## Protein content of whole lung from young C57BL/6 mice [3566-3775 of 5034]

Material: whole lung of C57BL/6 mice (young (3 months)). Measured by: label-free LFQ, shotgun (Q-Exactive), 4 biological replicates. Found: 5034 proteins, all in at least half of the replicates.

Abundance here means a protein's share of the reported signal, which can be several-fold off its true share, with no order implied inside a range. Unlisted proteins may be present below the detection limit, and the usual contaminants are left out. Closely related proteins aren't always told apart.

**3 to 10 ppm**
• Aaas – Aladin
• Add2 – Beta-adducin
• Agps – Alkyldihydroxyacetonephosphate synthase, peroxisomal
• Ak8 – Adenylate kinase 8
• Akt1 – RAC-alpha serine/threonine-protein kinase
• Alms1 – Centrosome-associated protein ALMS1
• Antxr2 – Anthrax toxin receptor 2
• Arap3 – Arf-GAP with Rho-GAP domain, ANK repeat and PH domain-containing protein 3
• Arhgap6 – Rho GTPase-activating protein 6
• Arhgef11 – Rho guanine nucleotide exchange factor 11
• Arl2 – ADP-ribosylation factor-like protein 2
• Armc1 – Armadillo repeat-containing protein 1
• Arrdc1 – Arrestin domain-containing protein 1
• Babam2 – BRISC and BRCA1-A complex member 2
• Bbs7 – BBSome complex member BBS7
• Bcs1l – Mitochondrial chaperone BCS1
• Becn1 – Beclin-1
• Birc6 – Dual E2 ubiquitin-conjugating enzyme/E3 ubiquitin-protein ligase BIRC6
• Bola2 – BolA-like protein 2
• Bzw2 – eIF5-mimic protein 1
• C030048H21Rik
• Caap1 – Caspase activity and apoptosis inhibitor 1
• Cab39l – Calcium-binding protein 39-like
• Ccdc12 – Coiled-coil domain-containing protein 12
• Ccdc15 – Coiled-coil domain-containing protein 15
• Ccs – Copper chaperone for superoxide dismutase
• Cd14 – Monocyte differentiation antigen CD14
• Cd55 – CD55 molecule, decay accelerating factor for complement
• Cdk6 – Cyclin-dependent kinase 6
• Cep112 – Centrosomal protein of 112 kDa
• Cep95 – Centrosomal protein of 95 kDa
• Cetn3 – Centrin-3
• Cfap45 – Cilia- and flagella-associated protein 45
• Cfap58 – Cilia- and flagella-associated protein 58
• Chmp1a – Charged multivesicular body protein 1a
• Cimap1b – Ciliary microtubule associated protein 1B
• Clpb – Mitochondrial disaggregase
• Col6a5 – Collagen alpha-5(VI) chain
• Cpox – Oxygen-dependent coproporphyrinogen-III oxidase, mitochondrial
• Csnk1g3/Csnk1g2 – Casein kinase I isoform gamma-3
• Ctsl – Procathepsin L
• Cutc – Copper homeostasis protein cutC homolog
• Cxcl15 – C-X-C motif chemokine 15
• Cyp2s1 – Cytochrome P450 2S1
• Dcdc2b – Doublecortin domain containing 2b
• Dctn6 – Dynactin subunit 6
• Ddx24 – ATP-dependent RNA helicase DDX24
• Dip2c – Dip2c protein
• Dnah6 – Dynein, axonemal, heavy chain 6
• Dnali1 – Axonemal dynein light intermediate polypeptide 1
• Dnttip1 – Deoxynucleotidyltransferase terminal-interacting protein 1
• Drg2 – Developmentally-regulated GTP-binding protein 2
• Dynlrb2 – Dynein light chain roadblock-type 2
• Eed – Polycomb protein EED
• Eef1e1 – Eukaryotic translation elongation factor 1 epsilon-1
• Efnb1 – Ephrin-B1
• Emilin2 – EMILIN-2
• Erc2 – ERC protein 2
• Erlin1 – Erlin-1
• Exosc9 – Exosome complex component RRP45
• F5 – Coagulation factor V
• Fam91a1 – Protein FAM91A1
• Fkbp9 – Peptidyl-prolyl cis-trans isomerase FKBP9
• Gabarap – Gamma-aminobutyric acid receptor-associated protein
• Galc – Galactocerebrosidase
• Gbp3 – Guanylate-binding protein 3
• Gbp6 – Guanylate-binding protein 6
• Gfpt1 – Glutamine--fructose-6-phosphate aminotransferase [isomerizing] 1
• Ggps1 – Geranylgeranyl pyrophosphate synthase
• Gid8 – Glucose-induced degradation protein 8 homolog
• Gimap8 – GTPase IMAP family member 8
• Gk – Glycerol kinase
• Glb1 – Beta-galactosidase
• Gmppa – Mannose-1-phosphate guanylyltransferase regulatory subunit alpha
• Gna12 – Guanine nucleotide-binding protein subunit alpha-12
• Golga4 – Golgin subfamily A member 4
• Grtp1 – Growth hormone-regulated TBC protein 1
• Guk1 – Guanylate kinase
• Hbs1l – HBS1-like protein
• Herc4 – Probable E3 ubiquitin-protein ligase HERC4
• Hoxa5/Hoxb5 – Homeobox protein Hox-A5
• Hs1bp3 – HCLS1-binding protein 3
• Hycc1 – Hyccin
• Hydin – Hydrocephalus-inducing protein
• Ifi203 – Interferon-activable protein 203
• Ints12 – Integrator complex subunit 12
• Ipo9 – Importin-9
• Irf2bp2 – Interferon regulatory factor 2-binding protein 2
• Iscu – Iron-sulfur cluster assembly enzyme ISCU
• Itgb3 – Integrin beta-3
• Itgb4 – Integrin beta-4
• Kctd10 – BTB/POZ domain-containing adapter for CUL3-mediated RhoA degradation protein 3
• Khdrbs3 – KH domain-containing, RNA-binding, signal transduction-associated protein 3
• Kng2 – Kininogen 2
• Lars2 – Probable leucine--tRNA ligase, mitochondrial
• Lig3 – DNA ligase 3
• Llgl1 – Lethal(2) giant larvae protein homolog 1
• LOC207685 – Ig lambda-1 chain C region
• Lrch3 – DISP complex protein LRCH3
• Lrp4 – Low-density lipoprotein receptor-related protein 4
• Lsm12 – Protein LSM12
• Lzts2 – Leucine zipper putative tumor suppressor 2
• M6pr – Cation-dependent mannose-6-phosphate receptor
• Mbd1 – Methyl-CpG-binding domain protein 1
• Mbnl2 – Muscleblind-like protein 2
• Mgll – Monoglyceride lipase
• Mki67 – Proliferation marker protein Ki-67
• Mrps23 – Small ribosomal subunit protein mS23
• Mrto4 – mRNA turnover protein 4 homolog
• Mtm1 – Myotubularin
• Mtor – Serine/threonine-protein kinase mTOR
• Mxra7 – Matrix-remodeling-associated protein 7
• Myh15 – Myosin, heavy chain 15
• Myot – Myotilin
• Ncln – BOS complex subunit NCLN
• Nova2 – RNA-binding protein Nova-2
• Npr1 – Atrial natriuretic peptide receptor 1
• Nrbp1 – Nuclear receptor-binding protein
• Nt5c2 – Cytosolic purine 5'-nucleotidase
• Nt5c3b – 7-methylguanosine phosphate-specific 5'-nucleotidase
• Odad4 – Outer dynein arm-docking complex subunit 4
• Ofd1 – Centriole and centriolar satellite protein OFD1
• Olfm4 – Olfactomedin-4
• Os9 – Protein OS-9
• Pacrg – Parkin coregulated gene protein homolog
• Pakap – PALM2-AKAP2 fusion protein
• Pank4 – 4'-phosphopantetheine phosphatase
• Pbx1 – Pre-B-cell leukemia transcription factor 1
• Pdk2 – [Pyruvate dehydrogenase (acetyl-transferring)] kinase isozyme 2, mitochondrial
• Pdp1 – [Pyruvate dehydrogenase [acetyl-transferring]]-phosphatase 1, mitochondrial
• Pdpr – Pyruvate dehydrogenase phosphatase regulatory subunit, mitochondrial
• Pgam5 – Serine/threonine-protein phosphatase PGAM5, mitochondrial
• Pgs1 – CDP-diacylglycerol--glycerol-3-phosphate 3-phosphatidyltransferase, mitochondrial
• Phactr4 – Phosphatase and actin regulator 4
• Pibf1 – Progesterone immunomodulatory binding factor 1
• Pld2 – Phospholipase D2
• Pld4 – 5'-3' exonuclease PLD4
• Plgrkt – Plasminogen receptor (KT)
• Plod3 – Multifunctional procollagen lysine hydroxylase and glycosyltransferase LH3
• Pnpt1 – Polyribonucleotide nucleotidyltransferase 1, mitochondrial
• Poldip2 – Polymerase delta-interacting protein 2
• Polr2j – DNA-directed RNA polymerase II subunit RPB11
• Ppfia1 – Ppfia1 protein
• Ppm1b – Protein phosphatase 1B
• Ppp4r2 – Serine/threonine-protein phosphatase 4 regulatory subunit 2
• Ppwd1 – Peptidylprolyl isomerase domain and WD repeat-containing protein 1
• Pqbp1 – Polyglutamine-binding protein 1
• Ptpre – Receptor-type tyrosine-protein phosphatase epsilon
• Ptprf – Receptor-type tyrosine-protein phosphatase F
• Pts – 6-pyruvoyl tetrahydrobiopterin synthase
• Q08AU9 – UPF0450 protein C17orf58 homolog
• Q80X32 – UPF0461 protein C5orf24 homolog
• Rab23 – Ras-related protein Rab-23
• Rab3gap2 – Rab3 GTPase-activating protein non-catalytic subunit
• Rabep2 – Rab GTPase-binding effector protein 2
• Rbm26 – RNA-binding protein 26
• Rbms1 – RNA-binding motif, single-stranded-interacting protein 1
• Rftn1 – Raftlin
• Rfx1 – MHC class II regulatory factor RFX1
• Rpa3 – Replication protein A 14 kDa subunit
• Rrs1 – Ribosome biogenesis regulatory protein homolog
• Rsph1 – Radial spoke head 1 homolog
• Sar1b – Small COPII coat GTPase SAR1B
• Saxo2 – Stabilizer of axonemal microtubules 2
• Scyl1 – N-terminal kinase-like protein
• Sema3a – Semaphorin-3A
• Sephs2 – Selenide, water dikinase 2
• Septin10 – Septin-10
• Shroom4 – Protein Shroom4
• Slc12a7 – Solute carrier family 12 member 7
• Slirp – SRA stem-loop-interacting RNA-binding protein, mitochondrial
• Smap2 – Stromal membrane-associated protein 2
• Smc5 – Structural maintenance of chromosomes protein 5
• Spcs3 – Signal peptidase complex subunit 3
• Stard10 – START domain-containing protein 10
• Stard13 – StAR-related lipid transfer protein 13
• Steap4 – Metalloreductase STEAP4
• Stk38 – Serine/threonine-protein kinase 38
• Ston1 – Stonin-1
• Strip1 – Striatin-interacting protein 1
• Stx5 – Syntaxin-5
• Stx8 – Syntaxin-8
• Syf2 – Pre-mRNA-splicing factor SYF2
• Taf6 – Transcription initiation factor TFIID subunit 6
• Taok2 – Serine/threonine-protein kinase TAO2
• Tbc1d31 – TBC1 domain family member 31
• Tcea3 – Transcription elongation factor A protein 3
• Tcn2 – Transcobalamin-2
• Tecpr1 – Tectonin beta-propeller repeat-containing protein 1
• Tmem176b – Transmembrane protein 176B
• Tmx4 – Thioredoxin-related transmembrane protein 4
• Tnni1 – Troponin I, slow skeletal muscle
• Tnnt1 – Troponin T, slow skeletal muscle
• Tor1aip2 – Torsin-1A-interacting protein 2
• Tox4/Tox3 – TOX high mobility group box family member 4
• Tuba8 – Tubulin alpha-8 chain
• Uchl1 – Ubiquitin carboxyl-terminal hydrolase isozyme L1
• Uprt – Uracil phosphoribosyltransferase homolog
• Usf1 – Upstream stimulatory factor 1
• Ushbp1 – Harmonin-binding protein USHBP1
• Vav1 – Proto-oncogene vav
• Virma – Protein virilizer homolog
• Vps39 – Vam6/Vps39-like protein
• Wipf1 – WAS/WASL-interacting protein family member 1
• Wtap – Pre-mRNA-splicing regulator WTAP
• Ybx3 – Y-box-binding protein 3
• Yeats4 – YEATS domain-containing protein 4
• Zc3hc1 – Zinc finger C3HC-type protein 1
• Zfp62 – Zinc finger protein 62
• Zfx – Zinc finger X-chromosomal protein